# PIP Proline iminopeptidase in Arabidopsis thaliana

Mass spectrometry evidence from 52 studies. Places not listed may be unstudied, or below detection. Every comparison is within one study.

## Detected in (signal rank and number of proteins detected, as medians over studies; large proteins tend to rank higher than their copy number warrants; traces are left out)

seed; #870 of 4400 (2 studies, 640 to 1100)
cell suspension culture; #1100 of 4800 (1 study)
rosette; #1200 of 3800 (3 studies, 1200 to 1500)
dry seed; #1200 of 2800 (1 study)
cultured cells; #1600 of 5100 (2 studies, 820 to 2500)
seedling; #1500 of 4000 (19 studies, middle half 1400 to 1800)
leaf; #1300 of 3000 (8 studies, middle half 1100 to 1700)
root; #2200 of 6600 (5 studies, 1200 to 3800)
leaf epidermis; #1600 of 3700 (1 study)
whole plant; #1800 of 4600 (5 studies, 1100 to 2600)
shoot; #1800 of 4400 (5 studies, 940 to 2100)
seedling (Arabidopsis thaliana with Actinacidiphila cocklensis); #1500 of 2400 (1 study)
leaf epidermis (Arabidopsis thaliana with Fusarium graminearum); #1900 of 3600 (1 study)

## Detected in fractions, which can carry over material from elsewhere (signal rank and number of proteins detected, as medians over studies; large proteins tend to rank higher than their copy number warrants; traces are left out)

cell suspension culture, soluble fraction; #760 of 6000 (1 study)
leaf apoplast, apoplastic fluid; #520 of 1800 (1 study)
leaf apoplast, apoplastic fluid (Arabidopsis thaliana with Albugo laibachii); #560 of 2000 (1 study)
hypocotyl, cytosol; #690 of 2900 (1 study)
seed, polysomes; #1300 of 6400 (1 study)
seed, monosomes; #1300 of 6300 (1 study)

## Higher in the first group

seeds of Arabidopsis thaliana accession Cvi-0 vs seeds of Arabidopsis thaliana accession Col-0 | Cvi-0 vs Col-0, imbibed seeds, monosomal fraction | 4.7× (n=3)
seeds of Arabidopsis thaliana accession Cvi-0 vs seeds of Arabidopsis thaliana accession Col-0 | Cvi-0 vs Col-0, imbibed seeds, polysomal fraction | 3.4× (n=3)
whole seedlings of Arabidopsis thaliana Col-0 grown 3 days in the dark | 24 h white light vs 0 h (etiolated) | 1.7× (n=3)
whole seedlings of Arabidopsis thaliana Col-0 grown 3 days in the dark | 48 h white light vs 0 h (etiolated) | 1.8× (n=3)
whole seedlings of Arabidopsis thaliana Col-0 grown 3 days in the dark | 72 h white light vs 0 h (etiolated) | 2× (n=3)
whole seedlings of Arabidopsis thaliana Col-0 grown 3 days in the dark | 96 h white light vs 0 h (etiolated) | 1.8× (n=3)
Arabidopsis thaliana Col-0 plants | carbon starvation vs control with carbon | 1.6× (n=4)
Arabidopsis thaliana plants | carbon starvation vs control with carbon, in atg7 knockout | 1.7× (n=4)
Arabidopsis thaliana plants | carbon starvation vs control with carbon, in atg8 nine-gene mutant | 1.6× (n=4)

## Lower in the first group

leaves of hydroponically grown Arabidopsis thaliana Col-0 wild-type plants | cold (5 °C, 7 days) in the dark vs 20 °C at standard light, both with dexamethasone | 3.2×
6-day-old Arabidopsis thaliana Col-0 seedlings | lincomycin vs untreated, in Col-0 | quantified only in Col-0 control (n=3)
shoots of 14-day-old Arabidopsis thaliana seedlings grown on MS Gelzan plates | proUBQ10::sfGFP-MfnG (OMY-producing) vs wild type | 1.6× (n=3)